Human MCF-7 breast cancer monolayers in Melbourne Medium versus DMEM

MCF-7 breast cancer cells were grown as 2D monolayers either in Melbourne Medium or in conventional DMEM. Melbourne Medium is designed to reproduce the small-molecule composition of human plasma, including amino acids, sugars and metabolites. DMEM supplies some nutrients, such as glucose and several amino acids, at levels well above those in blood.

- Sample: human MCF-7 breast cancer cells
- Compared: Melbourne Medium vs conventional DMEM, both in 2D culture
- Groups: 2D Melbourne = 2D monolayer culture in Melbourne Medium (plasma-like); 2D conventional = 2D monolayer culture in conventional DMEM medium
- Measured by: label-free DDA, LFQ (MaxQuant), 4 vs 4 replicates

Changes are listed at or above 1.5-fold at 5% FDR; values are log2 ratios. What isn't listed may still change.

Of 4147 proteins compared, 37 were higher and 42 lower in “2D Melbourne” than in “2D conventional”.

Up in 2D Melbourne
gene	log2 fold change
LAMB1	+2.5
PGM5	+1.9
EFEMP1	+1.6
TPX2	+1.6
TK1	+1.4
LRRC58	+1.3
KIFC1	+1.3
PCLAF	+1.2
CA12	+1.2
ABCC1	+1.2
PRC1	+1.0
IFITM3	+1.0
HCCS	+1.0
FREM2	+0.9
SCARB1	+0.9
RRM2	+0.9
ASNS	+0.9
SLC7A1	+0.9
CYP51A1	+0.8
LGMN	+0.8
IREB2	+0.8
SPANXA1/SPANXB1	+0.8
MTHFD2	+0.8
PHGDH	+0.8
FAM234A	+0.7
ACOX1	+0.7
LGALS3BP	+0.7
COQ5	+0.6
CTSD	+0.6
TOP2A	+0.6
PTGES2	+0.6
IGF2R	+0.6
PSAT1	+0.6

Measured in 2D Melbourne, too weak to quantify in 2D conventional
gene	replicates detected
MT2A/MT1M/MT1X/…	4/4
NID1	4/4
GRB7	4/4
MIEN1	4/4

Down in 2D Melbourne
gene	log2 fold change
BCAS1	-3.1
GSTM4	-2.7
PNPO	-2.6
NQO1	-2.6
SDSL	-2.0
SRR	-1.3
SCD	-1.2
GFER	-1.2
FTH1	-1.2
COA5	-1.1
SQOR	-1.0
DDR1	-1.0
KYAT3	-1.0
CYP1B1	-1.0
NTHL1	-0.9
CYB5R1	-0.9
DLD	-0.9
CAB39L	-0.8
NDRG1	-0.8
CLIC3	-0.8
ELAPOR1	-0.8
FASN	-0.8
HMGCS1	-0.8
LYPD3	-0.8
MDK	-0.8
MLPH	-0.7
SPATS2	-0.7
LMCD1	-0.7
MUC1	-0.7
CCS	-0.7
HSD3B7	-0.6
BAG1	-0.6
RNF14	-0.6
NAT1	-0.6
TFAP2A/TFAP2E/TFAP2B	-0.6
SELENBP1	-0.6
NDUFA2	-0.6
SLC12A2	-0.6
L1RE1	-0.6
DHODH	-0.6
ELP1	-0.6
NDUFA7	-0.6

Serine and amino-acid synthesis enzymes (PHGDH, PSAT1, ASNS, MTHFD2) and proliferation-associated proteins (TPX2, TK1, RRM2, KIFC1, PRC1) are higher in Melbourne Medium. NQO1, GSTM4, stearoyl-CoA desaturase and fatty acid synthase are lower.